== TG 18:0_36:1 ==

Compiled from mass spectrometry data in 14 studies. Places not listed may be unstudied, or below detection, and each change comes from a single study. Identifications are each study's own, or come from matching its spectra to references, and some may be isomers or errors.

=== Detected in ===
* blood plasma (Homo sapiens): 4 studies
* blood serum (Bos taurus): 1 study
* blood serum (Homo sapiens): 1 study
* umbilical cord blood plasma (Homo sapiens): 1 study
* MCF-7 cells (Homo sapiens): 1 study
* T-47D cells (Homo sapiens): 1 study
* A549 cells (Homo sapiens): 1 study
* bone marrow-derived macrophages (Mus musculus): 1 study
* liver tumor (Mus musculus): 1 study
* liver (Mus musculus): 1 study
* white adipose tissue (Myotis lucifugus): 1 study

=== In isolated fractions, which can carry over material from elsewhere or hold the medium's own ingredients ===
* SH-SY5Y cells, endolysosomes (Homo sapiens): 1 study

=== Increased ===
* human A549 lung cancer cells with doxycycline-inducible NRF2 shRNA and rescue construct; NRF2 Neh4,5 mutant vs luciferase construct, both with doxycycline: 1.7× (n=4)
* bone marrow-derived macrophages from male C57BL/6J mice; acetylated LDL preload vs untreated: 4.5× (n=4)
* bone marrow-derived macrophages from male C57BL/6J mice; TLR3 ligand (48 h) vs untreated: 15× (n=4)
* bone marrow-derived macrophages from male C57BL/6J mice; TLR4 ligand (48 h) vs untreated: 26× (n=4)
* bone marrow-derived macrophages from male C57BL/6J mice; TLR7 ligand (48 h) vs untreated: 2.1× (n=4); this study has 3 more such comparisons
* bone marrow-derived macrophages differentiated in culture from C57BL/6J mice; TLR3 ligand (24 h) vs untreated: 2.3× (n=4)
* bone marrow-derived macrophages differentiated in culture from C57BL/6J mice; TLR4 ligand (24 h) vs untreated: 3.2× (n=4)
* bone marrow-derived macrophages differentiated in culture from C57BL/6J mice; TLR2 ligand (48 h) vs untreated: 1.5× (n=4)
* bone marrow-derived macrophages differentiated in culture from C57BL/6J mice; TLR3 ligand (48 h) vs untreated: 8.3× (n=4); this study has 2 more such comparisons
* bone marrow-derived macrophages from C57BL/6J mice; TLR2 ligand (48 h) vs untreated, wild type: 1.8× (n=4)
* bone marrow-derived macrophages from C57BL/6J mice; TLR3 ligand (48 h) vs untreated, wild type: 7× (n=3)
* bone marrow-derived macrophages from C57BL/6J mice; TLR4 ligand (48 h) vs untreated, wild type: 11× (n=4)
* bone marrow-derived macrophages from C57BL/6J mice; TLR2 ligand (48 h) vs untreated, TRIF knockout: 1.6× (n=4); this study has 2 more such comparisons
* bone marrow-derived macrophages from C57BL/6J mice; TLR2 ligand (48 h) vs untreated: 1.7× (n=4)
* bone marrow-derived macrophages from C57BL/6J mice; TLR3 ligand (48 h) vs untreated: 16× (n=4)
* bone marrow-derived macrophages from C57BL/6J mice; TLR4 ligand (48 h) vs untreated: 11× (n=4)
* bone marrow-derived macrophages from C57BL/6J mice; TLR7 ligand (48 h) vs untreated: 5.8× (n=4); this study has 2 more such comparisons
* bone marrow-derived macrophages from C57BL/6J mice, wild-type; TLR3 ligand vs untreated: 7× (n=4)
* bone marrow-derived macrophages from C57BL/6J mice, wild-type; TLR4 ligand vs untreated: 5.1× (n=4)
* bone marrow-derived macrophages from C57BL/6J mice, wild-type; TLR4 ligand plus interferon-gamma vs untreated: 7.1× (n=4)
* bone marrow-derived macrophages from C57BL/6J mice, IFNAR knockout; TLR4 ligand plus interferon-gamma vs untreated, in IFNAR knockout cells: 3.4× (n=4)
* liver of adult male C57BL/6N mice; high fat diet vs control diet, both PBS injected: 9.6× (n=4)
* liver of adult male mice; chronic 10% CCl4 vs olive oil control: 3.3× (n=6)
* hepatocellular carcinoma tumor tissue of adult male C57BL/6N mice vs liver of adult male C57BL/6N mice; tumor vs adjacent liver, high fat diet with diethylnitrosamine: 20× (n=4)
* human MCF-7 breast cancer cells; giredestrant (2 days) vs DMSO: 1.6× (n=4)
* human MCF-7 breast cancer cells; giredestrant (7 days) vs DMSO: 2.2× (n=4)
* human MCF-7 breast cancer cells; giredestrant (1 nM, 7 days) vs DMSO: 2.4× (n=4)
* human MCF-7 breast cancer cells; palbociclib (200 nM, 7 days) vs DMSO: 2.4× (n=4)
* human MCF-7 breast cancer cells; giredestrant plus palbociclib (7 days) vs DMSO: 7.2× (n=4)

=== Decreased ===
* human A549 lung cancer cells with doxycycline-inducible NRF2 shRNA and rescue construct; doxycycline vs no doxycycline, luciferase construct: 2.1× (n=4)
* human T-47D breast cancer cells; giredestrant (1 nM, 7 days) vs DMSO: 1.6× (n=4)
* human T-47D breast cancer cells; giredestrant plus palbociclib (7 days) vs DMSO: 2× (n=4)